== ROS3, Protein REPRESSOR OF SILENCING 3, Arabidopsis thaliana ==

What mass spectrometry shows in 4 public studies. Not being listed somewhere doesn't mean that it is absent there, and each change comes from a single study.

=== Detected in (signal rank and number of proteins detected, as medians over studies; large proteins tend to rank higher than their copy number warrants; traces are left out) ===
  whole plant [rank 4700 of 10000 (1 study)]

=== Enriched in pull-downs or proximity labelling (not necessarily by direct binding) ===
  anti-GFP pull-downs from nuclear extracts of induced inflorescences of Arabidopsis thaliana pSPL:SPL-GFP pAP1:AP1-GR ap1 cal plants at 9 days after induction vs nuclear extracts of induced inflorescences of Arabidopsis thaliana pSPL:SPL-GFP pAP1:AP1-GR ap1 cal plants at 9 days after induction | SPL-GFP anti-GFP pull-down vs input | 8.6-fold (n=4)
  anti-FLAG immunoprecipitates from crosslinked nuclei of Arabidopsis thaliana seedlings | VRN1-FLAG line #37 IP vs IP in wild type without the transgene | 11-fold (n=2)
  streptavidin pull-downs from 7-day-old Arabidopsis thaliana seedlings expressing TurboID-Venus-ROP6 vs streptavidin pull-downs from 7-day-old Arabidopsis thaliana seedlings expressing TurboID-YFP | TurboID-ROP6 pull-down vs TurboID-YFP alone, both mock-treated | quantified only in ROP6 mock (n=3)